## Mus musculus Immunoglobulin kappa chain variable 6-25 (Igkv6-25)

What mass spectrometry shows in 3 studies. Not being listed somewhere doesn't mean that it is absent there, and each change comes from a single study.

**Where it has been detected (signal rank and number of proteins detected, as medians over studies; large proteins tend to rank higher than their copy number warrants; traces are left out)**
- bloodstream-form parasites (Trypanosoma brucei brucei with Mus musculus) | #390 of 5300 (1 study)
- cerebrospinal fluid | #1700 of 2800 (1 study)

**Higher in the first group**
- blood plasma of C57BL/6 (Black) mice; 12 days after Trypanosoma brucei brucei infection vs before infection, in control Black mice: 6.9× (n=3)
- blood plasma of haptoglobin-knockout mice; 12 days after Trypanosoma brucei brucei infection vs before infection, in haptoglobin-knockout mice: 21× (n=3)
- isolated glomeruli from kidneys of mice; nephrin immunization vs PBS control: 4.7× (n=6)